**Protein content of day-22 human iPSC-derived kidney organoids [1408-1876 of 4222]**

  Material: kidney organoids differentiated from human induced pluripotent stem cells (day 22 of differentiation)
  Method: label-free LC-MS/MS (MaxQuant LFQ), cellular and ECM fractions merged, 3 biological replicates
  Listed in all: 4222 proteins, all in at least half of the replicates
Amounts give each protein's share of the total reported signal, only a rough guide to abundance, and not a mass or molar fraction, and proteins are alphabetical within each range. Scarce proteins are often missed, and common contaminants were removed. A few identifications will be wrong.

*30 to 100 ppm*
  AARS1
  ABCD3
  ABCE1
  ABCF1
  ACAA1
  ACADS
  ACOT1/ACOT2
  ACP2
  ACSF2
  ADAR
  ADNP
  ADPRS
  AGK
  AGPS
  AHSA1
  AK1
  AKR1C1
  ALDH1B1
  ALDH5A1
  ALG2
  ALPL
  ANKFY1
  AP2A2
  APPL1
  APRT
  AQR
  ARFGAP1
  ARHGAP18
  ARPC3
  ARPC5L
  ASPH
  ATP13A1
  ATP6AP1
  ATP6V1G1
  ATRX
  B3KW79 (Carboxypeptidase)
  B4DXB9 (Serine--tRNA ligase, mitochondrial)
  B7Z532 (60 kDa heat shock protein, mitochondrial)
  BCCIP
  BCKDHA
  BLVRA
  BPHL
  BPNT1
  BRCC3
  CAB39
  CAD
  CADM1
  CAPG
  CASP6
  CAST
  CAT
  CBR4
  CCDC86
  CD248
  CDK1
  CDK5RAP3
  CELF1
  CHAMP1
  CHCHD3
  CHLSN
  CHORDC1
  CKAP5
  CLDN3
  CLPP
  CLPTM1
  CLTA
  CMBL
  CNPY4
  CNTFR
  COL14A1
  COL26A1
  COPG2
  COPS3
  COPS4
  COPS8
  COPZ1
  CPD
  CPE
  CPSF2
  CRABP2
  CRAT
  CRYL1
  CSDE1
  CSNK2A2
  CSNK2B
  CTNNBL1
  CUL3
  CYB5R1
  CYBC1
  CYRIB
  DACH1
  DAP3
  DBI
  DCAF8
  DCN
  DDX18
  DDX46
  DDX50
  DGLUCY
  DHCR7
  DHX8
  DIABLO
  DLG1
  DNAJB1
  DNAJB11
  DNM1L
  DPP3
  DPYSL3
  DPYSL4
  DR1
  DYNC1LI1
  ECHDC1
  ECHDC3
  EDC4
  EEFSEC
  EGFR
  EIF3J
  EIF4G2
  EIF5B
  ELOVL5
  EMD
  ENAH
  EPB41L5
  EPM2AIP1
  EPPK1
  ERAP1
  ERLIN1
  ERO1A
  ESYT2
  ETHE1
  EXOC4
  FAM114A1
  FAM114A2
  FAM3C
  FIS1
  FKBP15
  FKBP9
  FLRT2
  FTO
  FTSJ3
  FUCA1
  FUCA2
  FXR1
  G6PC3
  GALK1
  GALNT2
  GCA
  GET3
  GLRX3
  GMFB
  GMPS
  GNA11
  GNAQ
  GNAS
  GNS
  GOLGB1
  GOLIM4
  GPX1
  GPX8
  GSPT1
  GSTO1
  GTPBP1
  GTPBP4
  GUSB
  H6PD
  HDAC6
  HDHD3
  HDHD5
  HEXB
  HEXIM1
  HINT2
  HK1
  HLA-A
  HMG20A
  HMGN5
  HSD17B8
  HSDL1
  HSPH1
  IDH3G
  IFT25
  IGF2R
  IK
  IKBIP
  ILK
  IPO7
  IPO9
  IRF2BP2
  ISOC1
  ITGA3
  IVD
  KCTD12
  KDM2A
  KPNA4
  KPNA6/KPNA5
  KRAS
  LACTB2
  LAMTOR3
  LANCL2
  LARP1
  LARS1
  LBR
  LEMD2
  LEMD3
  LGMN
  LIMS1
  LIN7C
  LPP
  LRP1
  LSM14A
  LUC7L3
  LZTFL1
  MACROD1
  MAGED2
  MAK16
  MAN2B1
  MARCKSL1
  MAVS
  MAZ
  MCCC2
  MCM2
  MCM5
  MCM6
  MESD
  MEST
  MEX3D/MEX3B/MEX3C
  MFN2
  MGMT
  MIX23
  MMS19
  MRE11
  MRPL4
  MSH2
  MSH6
  MSI2
  MT-CO1
  MT1F
  MTREX
  MTX2
  MUT
  MXRA8
  MYG1
  MYLK
  MYOF
  NADK2
  NAGA
  NAGK
  NAT14
  NAXD
  NAXE
  NCBP1
  NCBP3
  NDRG2
  NDUFA11
  NDUFA12
  NDUFA5
  NDUFA6
  NDUFS6
  NDUFS7
  NDUFV2
  NEBL
  NOL11
  NOMO2/NOMO3/NOMO1
  NOP2
  NPNT
  NR2F2
  NRBP1
  NSDHL
  NTHL1
  NUDT16L1
  NUP153
  NUP155
  NUP160
  NUP43
  NUP54
  NUP62
  NUP98
  OCIAD2
  OPA1
  OSBP
  OXCT1
  PACSIN2
  PAK2
  PALM
  PBDC1
  PBLD
  PBX1
  PCCB
  PCNT
  PDCD10
  PDCD11
  PDGFRB
  PDLIM1
  PDS5A
  PDZD11
  PEF1
  PELP1
  PEX14
  PGLS
  PGM1
  PHF2
  PHLDB1
  PICALM
  PIGT
  PIN1
  PITPNA
  PKP2
  PLEKHA5
  PLEKHA7
  PLPBP
  PLXNB2
  PMPCA
  POFUT1
  POM121
  PPA1
  PPL
  PPM1G
  PPP3CB
  PRAF2
  PRKAA1
  PRKAG1
  PRKCI
  PRKRA
  PRMT5
  PRP4K
  PSAP
  PSMB7
  PSMD10
  PSMD12
  PSMD14
  PSME2
  PSME3
  PSMF1
  PTMS
  PTPA
  PXDN
  PYM1
  Q9NXW1 (Translationally-controlled tumor protein)
  QKI
  QSOX2
  RAB13
  RAB21
  RAB6B
  RAD50
  RANBP2
  RAP1A
  RBM12
  RBM12B
  RBM14
  RBM5
  RBPMS
  RDH11
  RHOC
  RNMT
  ROBO2
  RPL37A
  RPL39P5/RPL39
  RPL7L1
  RPS4Y1
  RPS6KA3
  RRAS2
  RSU1
  RTL8C/RTL8A/RTL8B
  S100A13
  SBDS
  SBSPON
  SCAMP3
  SCCPDH
  SCIN
  SCRIB
  SDF4
  SDHC
  SEC24C
  SELENBP1
  SEPHS1
  SEPTIN6
  SF3A2
  SF3B4
  SF3B6
  SFXN3
  SGSH
  SGTA
  SH3GL1
  SIN3A
  SKIC2
  SKIC8
  SLC16A3
  SLC27A3
  SLC30A1
  SLIRP
  SMARCC1
  SMIM1
  SNRPF
  SNTB1
  SNX1
  SNX27
  SNX5
  SNX6
  SORBS2
  SPCS1
  SPTLC1
  SRI
  SRPRB
  SRRM2
  SRSF12
  ST6GALNAC3
  STAU1
  STX5
  STX8
  SUMF2
  SYMPK
  SYNJ2BP
  TACO1
  TAF15
  TAX1BP3
  TBCA
  TBL1XR1
  TBL2
  TCOF1
  TES
  TGFBR3
  THSD7A
  THUMPD1
  THYN1
  TIMM50
  TLN2
  TMED1
  TMEM201
  TMEM263
  TMEM33
  TMEM87A
  TMSB10
  TNKS1BP1
  TNPO2
  TOP1
  TRAM1
  TRIR
  TSPAN6
  TUBA1C
  TUBB2A
  TXNDC12
  TXNDC17
  TXNRD1
  U2SURP
  UBE2K
  UBLCP1
  UBQLN2
  UBXN4
  UBXN6
  UFL1
  USP10
  USP24
  VAMP8
  VPS4B
  VTA1
  WDR12
  WDR5
  WDR77
  WDR82
  XPC
  XPNPEP1
  XRN2
  ZC3H14
  ZC3HAV1L
  ZFR
  ZMPSTE24
  ZMYND8
  ZNF185
  ZRANB2
  ZYX